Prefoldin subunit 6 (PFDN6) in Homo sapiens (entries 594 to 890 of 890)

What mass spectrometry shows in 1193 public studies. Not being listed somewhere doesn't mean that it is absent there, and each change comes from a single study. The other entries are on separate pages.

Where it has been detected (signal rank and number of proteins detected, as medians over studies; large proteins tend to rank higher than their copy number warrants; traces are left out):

* thyroid gland — rank 1900 of 4100 (2 studies, 1900 to 2000)
* bronchoalveolar lavage fluid — rank 1700 of 3300 (2 studies, 1100 to 2400)
* myocardium — rank 1600 of 2800 (1 study)
* RMG-1 cells — rank 1500 of 2500 (1 study)
* NCI-H1975 cells — rank 2700 of 7900 (1 study)
* midbrain organoids — rank 1500 of 2500 (1 study)
* ovarian carcinoma — rank 2000 of 4400 (1 study)
* CHME3 cells — rank 1900 of 3800 (1 study)
* prostate cancer organoids — rank 2600 of 7100 (1 study)
* PEER cells — rank 1800 of 3400 (1 study)
* KM12 cells — rank 2600 of 6700 (1 study)
* hepatocyte spheroids — rank 1700 of 3100 (1 study)
* MOLT-16 cells — rank 1800 of 3400 (1 study)
* hepatic progenitor cells — rank 1800 of 3400 (1 study)
* myotubes — rank 2200 of 4800 (1 study)
* muscle-tendon tissue — rank 1700 of 3000 (1 study)
* acute myeloid leukemia cells — rank 2100 of 4300 (1 study)
* neural stem cell spheroids — rank 1600 of 2600 (1 study)
* A549 cells (Homo sapiens with Severe acute respiratory syndrome coronavirus 2) — rank 2200 of 4500 (3 studies, 560 to 2200)
* colon mucosa — rank 2200 of 4600 (2 studies, 2100 to 2200)
* giant cell tumor of bone cells — rank 2700 of 7000 (1 study)
* SQ20B cells — rank 1800 of 3200 (1 study)
* femoral artery — rank 1900 of 3600 (1 study)
* foreskin fibroblasts — rank 1800 of 3000 (3 studies, 1500 to 2000)
* patient-derived tumoroids — rank 2600 of 6600 (1 study)
* HepaRG cells — rank 1600 of 2400 (1 study)
* blood neutrophils — rank 2000 of 4000 (7 studies, 730 to 2500)
* alveolar type 2 epithelial cells — rank 1700 of 2600 (1 study)
* 92-1 cells — rank 1800 of 2900 (1 study)
* hepatocytes — rank 2300 of 4800 (4 studies, 1600 to 3400)
* liver — rank 2300 of 4700 (11 studies, middle half 2200 to 2600)
* ileum — rank 2000 of 3500 (1 study)
* mitral valve — rank 1800 of 3000 (1 study)
* RH36 cells — rank 2200 of 4300 (1 study)
* cardiac microtissue — rank 1900 of 3300 (1 study)
* kidney — rank 2100 of 3900 (5 studies, 1300 to 2100)
* peripheral blood leukocytes — rank 2100 of 4100 (1 study)
* pancreatic stellate cells — rank 1800 of 2800 (2 studies, 630 to 2900)
* urothelial cells — rank 2900 of 7500 (1 study)
* C-28/I2 cells — rank 2100 of 3800 (1 study)
* SGBS preadipocytes — rank 1700 of 2600 (1 study)
* 451Lu cells — rank 2100 of 4000 (1 study)
* HSB-2 cells — rank 1900 of 3300 (1 study)
* fibroblastic foci — rank 1800 of 2700 (1 study)
* rectal cancer — rank 2100 of 4000 (1 study)
* SCC61 cells — rank 2000 of 3300 (1 study)
* choroid plexus organoids — rank 2700 of 6300 (1 study)
* LS174T cells — rank 2300 of 4700 (2 studies, 1300 to 3400)
* CD3+ T cells — rank 1900 of 3100 (1 study)
* adipocytes — rank 2100 of 3700 (2 studies, 1700 to 2500)
* peripheral blood leukemia cells — rank 2600 of 5600 (3 studies, 2400 to 2600)
* kidney tubulointerstitium — rank 2800 of 6800 (1 study)
* VCaP cells — rank 2700 of 6300 (2 studies, 1800 to 3600)
* Calu-3 cells — rank 3000 of 7400 (2 studies, 1000 to 5000)
* endothelial cells — rank 2300 of 4300 (1 study)
* urothelial cells (Homo sapiens with BK polyomavirus) — rank 3000 of 7500 (1 study)
* aortic valve — rank 2100 of 3800 (1 study)
* SCC-25 cells — rank 2000 of 3300 (1 study)
* osteoblasts — rank 3000 of 7100 (1 study)
* bile duct — rank 2400 of 4600 (1 study)
* LX-2 cells — rank 3000 of 7300 (2 studies, 1700 to 4300)
* naive pluripotent stem cells — rank 2300 of 4300 (1 study)
* renal proximal tubular epithelial cells — rank 3100 of 7500 (1 study)
* RERF-LC-KJ cells — rank 2000 of 3300 (1 study)
* urinary bladder — rank 2400 of 4600 (1 study)
* organotypic epidermis — rank 2900 of 6700 (1 study)
* low-density neutrophils — rank 2000 of 3200 (1 study)
* colorectal adenoma — rank 2600 of 5200 (2 studies, 2100 to 3000)
* renal proximal tubular epithelial cells (Homo sapiens with BK polyomavirus) — rank 3100 of 7500 (1 study)
* sonicate fluid — rank 1900 of 2700 (1 study)
* Caco-2 cells — rank 2600 of 5200 (5 studies, 1400 to 4200)
* conventional CD4+ T cells — rank 2000 of 3000 (1 study)
* liver spheroids — rank 2800 of 5900 (1 study)
* exocrine pancreas parenchyma — rank 2800 of 5900 (1 study)
* honeycomb cyst airway — rank 2200 of 3500 (1 study)
* internal thoracic artery endothelial cells — rank 2000 of 3000 (1 study)
* fibroblasts (Homo sapiens with Human betaherpesvirus 5) — rank 3100 of 6900 (1 study)
* EGI-1 cells — rank 2800 of 5800 (1 study)
* KCNR cells — rank 3500 of 8700 (1 study)
* regulatory T cells — rank 2100 of 3100 (1 study)
* MAST109 cells — rank 3500 of 8700 (1 study)
* iPSC-derived microglia — rank 3000 of 6500 (3 studies, 1400 to 4800)
* KM12C cells — rank 3100 of 6800 (1 study)
* SK-N-SH cells (Homo sapiens with Severe acute respiratory syndrome coronavirus 2) — rank 2600 of 4600 (1 study)
* UPMD2 cells — rank 2100 of 3200 (1 study)
* Mast97 cells — rank 3600 of 8700 (1 study)
* 293T cells — rank 2800 of 5400 (2 studies, 1300 to 4400)
* peripheral blood AML blasts — rank 2900 of 5500 (1 study)
* occipital artery — rank 2500 of 4200 (1 study)
* endometrium — rank 2500 of 4000 (1 study)
* primary hepatocytes — rank 2900 of 5400 (2 studies, 2400 to 3400)
* K029A cells — rank 3200 of 6600 (1 study)
* retinal pigment epithelium — rank 3300 of 7100 (1 study)
* liver metastasis — rank 3400 of 7000 (1 study)
* cultured adipocytes — rank 3200 of 6000 (1 study)
* kidney cortex — rank 3200 of 6200 (1 study)
* pancreatic stroma — rank 3000 of 5300 (1 study)
* stem cell-derived cardiomyocyte aggregates — rank 2700 of 4000 (1 study)
* OV231 cells — rank 3700 of 7200 (1 study)
* Huh7 cells (Homo sapiens with MERS coronavirus) — rank 3600 of 6900 (1 study)
* placenta barrier model — rank 3700 of 7000 (1 study)
* pleura — rank 3300 of 5500 (1 study)
* craniopharyngioma — rank 3200 of 5300 (1 study)
* iPSC-derived astrocytes — rank 3700 of 6800 (4 studies, 2100 to 4400)
* sperm — rank 3200 of 5000 (3 studies, 3000 to 5100)
* Huh7 cells (Homo sapiens with Severe acute respiratory syndrome coronavirus 2) — rank 3400 of 5900 (2 studies, 2200 to 4600)
* B cells — rank 3100 of 4900 (2 studies, 1900 to 4400)
* HCCLM3 cells — rank 3400 of 5800 (1 study)
* temporal cortex — rank 3300 of 5300 (1 study)
* kidney tubules — rank 3200 of 5000 (1 study)
* 293T cells (Homo sapiens with Severe acute respiratory syndrome coronavirus 2) — rank 4100 of 7600 (1 study)
* pericytes (Homo sapiens with Severe acute respiratory syndrome coronavirus 2) — rank 3900 of 6500 (1 study)
* proximal tubular epithelial cells — rank 3900 of 6400 (1 study)
* metastatic pancreatic ductal adenocarcinoma tumor — rank 4200 of 7000 (1 study)
* pericytes — rank 4000 of 6500 (1 study)
* pericytes (Homo sapiens with Human immunodeficiency virus 1 with Severe acute respiratory syndrome coronavirus 2) — rank 4000 of 6500 (1 study)
* D283 Med cells — rank 5000 of 9600 (1 study)
* Ishikawa cells — rank 4300 of 6800 (1 study)
* N/TERT-1 keratinocytes — rank 4600 of 6900 (1 study)

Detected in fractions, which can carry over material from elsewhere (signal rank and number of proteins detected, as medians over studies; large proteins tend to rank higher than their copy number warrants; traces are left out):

* neuroblastoma tumoroids, culture medium — rank 160 of 1200 (1 study)
* BLaER1 cells, chromatin — rank 460 of 4800 (1 study)
* MCF7 cells, cytosol — rank 220 of 810 (1 study)
* iPSC-derived motor neurons, synaptosomes — rank 450 of 3300 (1 study)
* NGP cells, plasma membrane — rank 600 of 5500 (1 study)
* MDA-MB-231 cells, membranes — rank 550 of 4300 (1 study)
* MDA-MB-231 cells, culture medium — rank 460 of 3000 (1 study)
* HEK293 cells, soluble fraction — rank 590 of 4300 (1 study)
* LS1034 cells, culture medium — rank 680 of 5700 (1 study)
* brain microvascular endothelial cells, culture medium — rank 370 of 1700 (1 study)
* MDA-MB-231 cells, cytosol — rank 600 of 4200 (1 study)
* lung cancer cell lines, culture medium — rank 620 of 4100 (1 study)
* neuroblastoma xenograft, plasma membrane — rank 680 of 4400 (1 study)
* HEK293 cells, cytosol — rank 650 of 3500 (1 study)
* MEG-01 cells, secretome — rank 550 of 2300 (1 study)
* PANC-1 cells, culture medium — rank 620 of 2800 (1 study)
* BxPC-3 cells, culture medium — rank 610 of 2600 (1 study)
* NB-EBC1 cells, plasma membrane — rank 860 of 5000 (1 study)
* MIA PaCa-2 cells, soluble fraction — rank 550 of 2000 (1 study)
* colorectal cancer cell lines, culture medium — rank 810 of 4100 (1 study)
* pancreatic cancer cell lines, culture medium — rank 850 of 4100 (1 study)
* HEK293 cells, culture medium — rank 680 of 2500 (1 study)
* hippocampus, lysis buffer extract — rank 890 of 4300 (1 study)
* seminal plasma, extracellular vesicles — rank 660 of 2200 (1 study)
* Kelly cells, plasma membrane — rank 840 of 3400 (1 study)
* MIA PaCa-2 cells, culture medium — rank 750 of 2500 (1 study)
* IMR-90 cells, soluble fraction — rank 1300 of 7100 (1 study)
* cancer-associated fibroblasts, culture medium — rank 970 of 4100 (1 study)
* Jurkat cells, extracellular vesicles — rank 1100 of 4600 (1 study)
* iPSC-derived astrocytes, extracellular vesicles (Homo sapiens with JC polyomavirus) — rank 960 of 3600 (1 study)
* ASC52telo cells, extracellular vesicles — rank 1000 of 3700 (1 study)
* NLF cells, plasma membrane — rank 1100 of 4300 (1 study)
* iPSC-derived astrocytes, extracellular vesicles — rank 1000 of 3600 (1 study)
* LAPC-4 cells, extracellular vesicles — rank 1300 of 5600 (1 study)
* fibroblasts, cytosol — rank 1400 of 6100 (1 study)
* SW480 cells, culture medium — rank 1300 of 5100 (1 study)
* fibroblasts, cytosol (Homo sapiens with Murine respirovirus) — rank 1500 of 5900 (1 study)
* SK-N-BE(2)-C cells, plasma membrane — rank 1400 of 4900 (1 study)
* foreskin fibroblasts, cytoplasm — rank 1800 of 5900 (1 study)
* A549 cells, early endosomes (Homo sapiens with Influenza A virus) — rank 2100 of 7400 (1 study)

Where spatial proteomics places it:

* cytosol — U2OS cells, SGBS adipocytes, iNeurons, HaCaT cells, A549 cells
* cytosol, including cytoskeleton — HCC827 cells, NCI-H322 cells, U251 cells

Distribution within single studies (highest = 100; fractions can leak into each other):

* haematopoietic and lymphoid cancer cell lines 100, kidney cancer cell lines 57, autonomic ganglia cancer cell lines 55, large intestine cancer cell lines 51, down to pleura cancer cell lines 35
* liver sinusoidal endothelial cells 100, hepatic stellate cells 66, Kupffer cells 51, hepatocytes 23
* HT-29 cells 100, RKO cells 79, induced pluripotent stem cells 44
* UT-7 cells 100, SKM-1 cells 93, PL-21 cells 91, PLB-985 cells 82, down to ML-2 cells 42
* COR-L24 cells 100, TT cells 69, KYSE-270 cells 37, SU.86.86 cells 26
* vertebra 100, skull 73, pelvis 42
* HLF cells 100, HuH-1 cells 93, HLE cells 92, PLC/PRF/5 cells 86, down to PH5CH hepatocytes 48
* SW1990 cells 100, PANC-1 cells 81, AsPC-1 cells 62, Panc 10.05 cells 46, down to MIA PaCa-2 cells 23
* HLF cells 100, HuH-1 cells 94, HLE cells 93, PLC/PRF/5 cells 86, down to PH5CM-LTb1 cells 15
* NCI-H23 cells culture medium 100, NCI-H1975 cells culture medium 54, NCI-H1437 cells culture medium 43
* PANC-1 cells 100, PANC-1 and stellate cell co-culture 81, pancreatic stellate cells 21
* PANC-1 cells 100, PANC-1 and stellate cell co-culture 88, pancreatic stellate cells 46
* fractions of neural stem cells: cytosol 100, whole 82, nucleus 28

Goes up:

* 3D culture vs 2D adherent culture, control shGFP cells [human A673 Ewing sarcoma cells]: 1.5-fold (n=3)
* EBV infection (2 days) vs uninfected [primary B cells isolated from human peripheral blood and cultured]: 1.3-fold (n=3)
* EBV infection (4 days) vs uninfected [primary B cells isolated from human peripheral blood and cultured]: 1.5-fold (n=3)
* EBV infection (7 days) vs uninfected [primary B cells isolated from human peripheral blood and cultured]: 1.4-fold (n=3)
* SARS-CoV-2 infection (24 h) vs mock [human Calu-3 cells]: 1.7-fold (n=3)
* day 43 vs day 0 of differentiation [human cerebral organoids derived from stem cells]: 1.6-fold (n=4)
* day 70 vs day 0 of differentiation [human cerebral organoids derived from stem cells]: 1.8-fold (n=4)
* day 120 vs day 0 of differentiation [human cerebral organoids derived from stem cells]: 1.7-fold (n=4)
* Barrett's esophagus vs normal esophagus [esophageal biopsies from humans]: 1.9-fold (n=5)
* AAV5 triple transfection (72 h) vs mock transfection [human FreeStyle 293-F (HEK293) suspension cells]: 1.6-fold (n=3)
* CerS6-Flag transfection vs empty vector [human HEK293T cells]: 2.3-fold (n=4)
* HNF4A DNA-binding domain deletion vs wild type, at day 16 [immature hepatocytes (day 16 of differentiation) derived from human embryonic stem cells]: 4.2-fold (n=4)
* Inflachromene (5 days) vs untreated [proliferative early-passage human IMR90 lung fibroblasts]: 1.8-fold (n=3)
* day 10 vs day 0 of neuronal differentiation [H9 human embryonic stem cells differentiating into induced neurons by NGN2 induction]: 1.4-fold (n=2)
* day 12 vs day 0 of neuronal differentiation [H9 human embryonic stem cells differentiating into induced neurons by NGN2 induction]: 1.5-fold (n=2)
* 9 days of differentiation vs undifferentiated iPSCs [human iPSC-derived NGN2-induced glial-free excitatory neurons (igNeurons) differentiated from iPSCs]: 1.7-fold (n=3)
* day 7 of neuronal differentiation vs undifferentiated iPSCs [human KOLF2.1J iPSCs differentiated into neurons in culture]: 1.9-fold (n=5)
* day 10 of neuronal differentiation vs undifferentiated iPSCs [human KOLF2.1J iPSCs differentiated into neurons in culture]: 1.9-fold (n=5)
* day 14 of neuronal differentiation vs undifferentiated iPSCs [human KOLF2.1J iPSCs differentiated into neurons in culture]: 2.1-fold (n=5)
* day 21 of neuronal differentiation vs undifferentiated iPSCs [human KOLF2.1J iPSCs differentiated into neurons in culture]: 1.9-fold (n=5)
* day 28 of neuronal differentiation vs undifferentiated iPSCs [human KOLF2.1J iPSCs differentiated into neurons in culture]: 1.6-fold (n=5)
* ATP6V1E1 knockdown vs non-targeting control [lysosomes isolated by Lyso-IP from human K562 CRISPRi cells (total lysosomal extract)]: 1.5-fold (n=3)
* differentiation day 3 (72 h) vs proliferating myoblasts (day -1) [immortalized human KM155C25 skeletal muscle satellite cells]: 1.4-fold (n=3)
* differentiation day 4 (96 h) vs proliferating myoblasts (day -1) [immortalized human KM155C25 skeletal muscle satellite cells]: 1.6-fold (n=3)
* hepatocellular carcinoma tumor vs matched adjacent non-tumor tissue [liver tissue of hepatocellular carcinoma patients]: 1.7-fold (n=8)
* hepatocellular carcinoma tumor vs adjacent non-tumorous liver [immune cell-depleted cell pellets (tumor, hepatocyte and stromal cells) from liver tissue of patients with hepatocellular carcinoma]: 2-fold (n=29)
* classical Hodgkin lymphoma cells vs small lymphocytic lymphoma cells [laser-microdissected cells from FFPE lymph node tissue of a patient with composite lymphoma]: 2.4-fold (n=4, technical repeats)
* MDA-MB-231 triple-negative breast cancer cells vs non-tumorigenic MCF-10A cells [human MDA-MB-231 breast cancer cells vs human MCF-10A breast epithelial cells]: 1.6-fold (n=9)
* formalin-fixed paraffin-embedded vs fresh frozen preservation [WHO grade I meningioma tumour tissue from patients]: quantified only in FFPE (n=8)
* CAF-induced MDSC vs immature dendritic cells [monocyte-derived myeloid cells from healthy human blood donors]: quantified only in CAF-induced MDSC (n=3)
* IGF1 supplementation vs none, day 3 of differentiation [primary human myotubes differentiated in culture from skeletal muscle myoblasts in serum-free medium]: 1.5-fold (n=4)
* IGF1 supplementation vs none, day 5 of differentiation [primary human myotubes differentiated in culture from skeletal muscle myoblasts in serum-free medium]: 1.9-fold (n=4)
* 3D neurosphere culture vs 2D monolayer culture [iPSC-derived neural stem cells from human donors]: 1.6-fold (n=5)
* signet ring carcinoma cells vs non-cancerous epithelial cells [laser-microdissected cells from formalin-fixed prostate tissue of a patient with signet ring cell carcinoma]: 1.7-fold (n=3)
* 10 µM TBBPS vs DMSO (8 days) [in vitro differentiated human SGBS adipocytes]: 2.3-fold (n=4)
* 10 µM TCBPS vs DMSO (8 days) [in vitro differentiated human SGBS adipocytes]: 1.7-fold (n=4)
* reconditioning with whole blood vs decellularized [tissue-engineered human veins]: 1.5-fold (n=15)

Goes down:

* ITM2B knockdown vs control [migrasomes purified from human 786-O renal carcinoma cells]: 1.6-fold (n=3)
* adipogenic differentiation (14 days) vs undifferentiated [human bone marrow-derived mesenchymal stromal cells expanded in culture]: 3.7-fold (n=5)
* embryoid body differentiation vs undifferentiated stem cells [embryoid bodies differentiated from human HS980 embryonic stem cells vs human HS980 embryonic stem cells]: 1.6-fold (n=3)
* V8 protease (24 h) vs vehicle control [culture medium of human HaCaT keratinocytes]: 2.2-fold (n=5)
* DMAC1 knockout vs wild type [human HEK293T cells]: 1.9-fold (n=3)
* MG132 vs DMSO in cysteine-free medium [human HEK293T cells]: 1.6-fold (n=4)
* HNF4A SUMO consensus motif mutant (K365R, D367A) vs wild type, at day 9 [hepatic progenitor cells (day 9 of differentiation) derived from human embryonic stem cells]: 1.8-fold (n=4)
* narciclasine (24 h) vs DMSO [human HMC3 microglial cells]: 1.9-fold (n=3)
* Torin2 (24 h) vs DMSO [human HMC3 microglial cells]: 2.4-fold (n=3)
* miR-940 overexpression vs control pre-miR transfection [human HT-1080 fibrosarcoma cells]: 1.8-fold (n=4)
* day 7 vs day 0 of differentiation [human imBMEP-A immortalized bone marrow erythroid progenitor cells]: 3.7-fold (n=8)
* Ngn2-induced neurons (18 days) vs hiPSCs [human hiPSC-derived Ngn2-induced neurons vs human hiPSCs]: 1.6-fold (n=2)
* ATG12 knockout vs wild type [day-12 induced neurons derived from human H9 embryonic stem cells]: 1.4-fold (n=3)
* HSV-1 (MOI 1, 5 days) vs mock infection [human iPSC-derived (KOLF2.1J) neurons differentiated for 21 days]: 1.7-fold (n=3)
* day 7 of differentiation vs day 0 iPSCs [human Ff-I01 iPSCs differentiated into hepatocyte-like cells in 2D culture]: 2.1-fold (n=3)
* day 9 of differentiation vs day 0 iPSCs [human Ff-I01 iPSCs differentiated into hepatocyte-like cells in 2D culture]: 1.7-fold (n=3)
* day 11 of differentiation vs day 0 iPSCs [human Ff-I01 iPSCs differentiated into hepatocyte-like cells in 2D culture]: 2.1-fold (n=3)
* day 13 of differentiation vs day 0 iPSCs [human Ff-I01 iPSCs differentiated into hepatocyte-like cells in 2D culture]: 2.8-fold (n=3); this study has 2 more such comparisons
* apical-out suspension culture vs Matrigel culture, both in differentiation medium for 6 days [human jejunal enteroids derived from adult stem cells]: 2.1-fold (n=4)
* LNCaP prostate cancer cells vs benign RWPE-1 cells, both in MEM [human LNCaP prostate cancer cells vs human RWPE-1 benign prostate epithelial cells]: 1.6-fold (n=3)
* co-culture with neural progenitor cells vs spheroids alone [human MCF-7 breast cancer cells FACS-sorted from 3D spheroids]: 2.5-fold (n=4)
* 3T3-L1A-derived extracellular vesicles (2 µg/ml, 48 h) vs untreated [human MCF-7 breast cancer cells]: 1.7-fold (n=9)
* EZH2 inhibitor vs DMSO [human OCI-Ly8 diffuse large B cell lymphoma cells]: 1.7-fold (n=4)
* 500 nM brequinar (7 days) vs DMSO [human PaTu-8902 pancreatic cancer cells]: 1.4-fold (n=3)
* day 18 vs day 0 of neuronal induction, 2D culture [human ReNcell neural stem cells differentiated into neurons]: 1.5-fold (n=2)
* day 8 vs day 0 of neuronal induction, 3D culture [human ReNcell neural stem cells differentiated into neurons]: 1.6-fold (n=2)
* day 18 vs day 0 of neuronal induction, 3D culture [human ReNcell neural stem cells differentiated into neurons]: 2-fold (n=2)
* retinoic acid in 10% FBS for 6 days vs undifferentiated [human SH-SY5Y neuroblastoma cells]: 2-fold (n=3)
* retinoic acid then retinoic acid plus TPA in 10% FBS for 6 days vs undifferentiated [human SH-SY5Y neuroblastoma cells]: 1.6-fold (n=3)
* retinoic acid in 3% FBS for 6 days vs undifferentiated [human SH-SY5Y neuroblastoma cells]: 1.5-fold (n=3)
* day 120 vs day 90 [intact dorsal forebrain-enriched telencephalic organoids grown from human H9 embryonic stem cells]: 1.3-fold (n=3)
* 20 nm ammonium gold nanoparticles (15 µg/mL, 24 h) vs untreated [undifferentiated human THP-1 monocytic cells]: 1.5-fold (n=3)

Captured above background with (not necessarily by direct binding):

* GFP-RPB1 pull-down vs blocked beads, UV-irradiated wild-type cells [GFP-Trap pull-downs from human cells expressing GFP-RPB1]: 8.1-fold (n=4)
* Sid bait pull-down vs resin without bait, untreated cells [Sid-bait resin pull-downs from human cultured cells]: quantified only in untreated, Sid (n=3)
* RAF1 K375M-TurboID vs GFP-TurboID, both in full medium [streptavidin pull-downs of biotinylated proteins from human cells with doxycycline-inducible TurboID fusions]: 4.1-fold (n=3)
* RAF1 K375M-TurboID vs GFP-TurboID, both amino acid starved for 30 min [streptavidin pull-downs of biotinylated proteins from human cells with doxycycline-inducible TurboID fusions]: 3.8-fold (n=3)
* RAF1 catalytic domain-TurboID vs GFP-TurboID, both in full medium [streptavidin pull-downs of biotinylated proteins from human cells with doxycycline-inducible TurboID fusions]: 3.1-fold (n=3)
* RAF1 catalytic domain-TurboID vs GFP-TurboID, both serum starved for 20 h [streptavidin pull-downs of biotinylated proteins from human cells with doxycycline-inducible TurboID fusions]: 2.2-fold (n=3)
* RAF1 catalytic domain-TurboID vs GFP-TurboID, both amino acid starved for 30 min [streptavidin pull-downs of biotinylated proteins from human cells with doxycycline-inducible TurboID fusions]: 2.8-fold (n=3)
* PIH1D1 BioID vs EGFP BioID, with FBS [streptavidin pull-downs of BioID-labelled proteins from human Flp-In T-REx 293 cells]: 7.3-fold (n=3)
* PIH1D1 BioID vs EGFP BioID, starvation [streptavidin pull-downs of BioID-labelled proteins from human Flp-In T-REx 293 cells]: 22-fold (n=3)
* RPAP3 BioID vs EGFP BioID, with FBS [streptavidin pull-downs of BioID-labelled proteins from human Flp-In T-REx 293 cells]: 14-fold (n=3)
* RPAP3 BioID vs EGFP BioID, starvation [streptavidin pull-downs of BioID-labelled proteins from human Flp-In T-REx 293 cells]: 36-fold (n=3); this study has 2 more such comparisons
* HDAC1-FLAG pull-down vs control pull-down [anti-FLAG pull-downs from human HAP1 cells]: 40-fold (n=3)
* FIH-V5 pull-down vs EGFP control, native lysis [anti-V5 pull-downs from native lysates of human HEK293 cells transfected with EGFP or FIH-V5]: quantified only in FIH-V5 bait (n=4)
* PP1alpha pull-down vs GFP alone [Strep-Tactin pull-downs from human HEK293 Flp-In T-REx cells stably expressing Strep-HA tagged bait proteins]: quantified only in PP1alpha bait (n=3)
* hydroxylamine-treated (S-palmitoylated protein enrichment) vs no hydroxylamine control [acyl-biotin exchange streptavidin pull-downs from human HEK293 cells]: quantified only in hydroxylamine (n=4)
* anti-CCT3 IP vs mock IgG IP, cytoplasmic fraction [pull-downs from the cytoplasmic fraction of DSP-crosslinked human HEK293-F cells]: 19-fold (n=4)
* anti-CCT3 IP vs mock IgG IP, nuclear fraction [pull-downs from the nuclear fraction of DSP-crosslinked human HEK293-F cells]: quantified only in nucleus CCT3 (n=4)
* Halo-SAP25 1-200 pull-down vs Halo alone [Halo-tag affinity purifications from transiently transfected human 293T cells]: quantified only in SAP25 1-200 (n=2)
* Halo-SAP25 del21-40 pull-down vs Halo alone [Halo-tag affinity purifications from transiently transfected human 293T cells]: quantified only in SAP25 del21-40 (n=3)
* ASDURF-FLAG pull-down vs empty FLAG vector [anti-FLAG pull-downs from human HEK293T cells]: quantified only in ASDURF-FLAG (n=3)
* PPP1CA-FLAG pull-down (non-targeting siRNA) vs empty FLAG vector [anti-FLAG pull-downs from human HEK293T cells]: quantified only in PPP1CA siCTRL (n=3)
* PPP1CA-FLAG pull-down (URI1 siRNA) vs empty FLAG vector [anti-FLAG pull-downs from human HEK293T cells]: quantified only in PPP1CA siURI1 (n=3)
* wild-type RPAP3-FLAG pull-down vs empty FLAG vector [anti-FLAG pull-downs from human HEK293T cells]: quantified only in RPAP3 WT (n=3)
* HDAC1-BirA* pull-down vs BirA*-NLS [streptavidin pull-downs from human HEK293T cells transiently expressing BirA* fusion proteins]: 2.5-fold (n=3)
* PSMC2-BirA* pull-down vs BirA* alone [streptavidin pull-downs from human HEK293T (Flp-In T-REx 293) cells with tetracycline-induced expression of the biotin ligase BirA*, grown with biotin]: 4.5-fold (n=4)
* FLAG-TRAF7 WD40 pull-down vs empty FLAG vector, with Tri1 1-128-Strep co-expressed [anti-FLAG pull-downs from human HEK293T cells co-expressing Tri1 residues 1-128-Strep]: quantified only in WD40 bait, Tri1 1-128 (n=3)
* HA-FBXO31(ΔF-box, D334N) pull-down vs no-bait control, untreated cells [anti-HA pull-downs from FBXO31-knockout human HEK293T cells expressing HA-FBXO31(ΔF-box, D334N) vs FBXO31-knockout human HEK293T cells without HA-tagged bait, anti-HA pull-downs]: quantified only in D334N IP (n=3)
* POU5F1B-HA pull-down vs GFP control [anti-HA pull-downs from human HT29 colorectal cancer cells with doxycycline-induced transgene]: 3.3-fold (n=3)
* GFP-WDR34 full-length pull-down vs GFP alone [anti-GFP pull-downs from human hTERT-RPE1 WDR34-knockout cells stably expressing GFP-tagged proteins]: 2.7-fold (n=2)
* Flag-Tet2CD pull-down vs empty vector pull-down [anti-FLAG pull-downs from human SW620 colon cancer cells]: quantified only in SW620 Tet2CD (n=3, technical repeats)
* GFP-VPS4a pull-down vs GFP control pull-down [anti-GFP pull-downs from human U2OS cells]: 3.7-fold (n=3)
* FRS2-APEX2 pull-down vs FRS2-mNeonGreen no-APEX control, in serum-free medium [streptavidin pull-downs of biotin-phenol-labeled proteins from human UW228 medulloblastoma cells expressing FRS2 fusions]: quantified only in APEX2 serum-free (n=3)

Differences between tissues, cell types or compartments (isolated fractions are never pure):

* nucleus vs cytosol, resting cells [Homo sapiens CD4+ T cells]: 4-fold lower (n=3)
* membrane/organelle fraction vs cytosol, resting cells [Homo sapiens CD4+ T cells]: 2.8-fold lower (n=3)
* nucleus vs cytoplasm in mock-infected cells [Homo sapiens cultured cells]: 5.3-fold lower (n=4)
* supermeres vs extracellular vesicle pellet, 2D culture [conditioned medium of human DiFi colorectal cancer cells]: quantified only in Supermere 2D (n=3)
* exomeres vs extracellular vesicle pellet, 3D culture [conditioned medium of human DiFi colorectal cancer cells]: 5.9-fold higher (n=3)
* nuclear vs cytoplasmic fraction, mock-infected [Homo sapiens foreskin fibroblasts]: 4.3-fold lower (n=3)
* hepatic stellate cells vs hepatocytes [Homo sapiens]: 3-fold higher (n=3)
* HT-29 cells vs iPSCs [Homo sapiens]: 2.2-fold higher (n=3)
* liver sinusoidal endothelial cells vs hepatocytes [Homo sapiens]: 4.3-fold higher (n=3)
* MoVes vs small EVs [extracellular vesicles from human MDA-MB-231 breast cancer cells]: 1.9-fold higher (n=3)
* nucleus vs whole cell input [human neural stem cells]: 2.8-fold lower (n=4)
* nucleus vs cytosol [human neural stem cells]: 3.4-fold lower (n=4)
* hSYN1::dTomato+ neurons vs SOX2::EGFP+ progenitors at day 90 [Homo sapiens]: 1.3-fold higher (n=3)
* hSYN1::dTomato+ neurons vs SOX2::EGFP+ progenitors at day 120 [Homo sapiens]: 1.3-fold higher (n=3)
* PC3 vs 22RV1 cells, both vehicle controls in full medium [Homo sapiens]: 3.9-fold lower (n=2)
* RKO cells vs iPSCs [Homo sapiens]: 1.8-fold higher (n=3)
* SCC-25 cells vs HSC-6 cells [Homo sapiens]: 1.5-fold lower (n=3)
* skull vs pelvis [Homo sapiens]: 1.7-fold higher (n=15)
* whole adipose tissue vs stromal vascular fraction [Homo sapiens]: 1.7-fold higher (n=7)

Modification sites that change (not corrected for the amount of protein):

* K8 acetylation (O15212): HDAC3 knockout with catalytically inactive HDAC3 vs wild type [human HAP1 cells]: 1.6-fold lower (n=3)
* Y82 phosphorylation (O15212): 30 min anti-IgM stimulation vs unstimulated, both with DMSO solvent [human BL-2 Burkitt lymphoma cells]: 1.7-fold higher (n=2)
* Y82 phosphotyrosine (O15212): pirtobrutinib vs DMSO in BTK L528W cells [human TMD8 lymphoma cells expressing BTK]: 1.6-fold higher (n=3)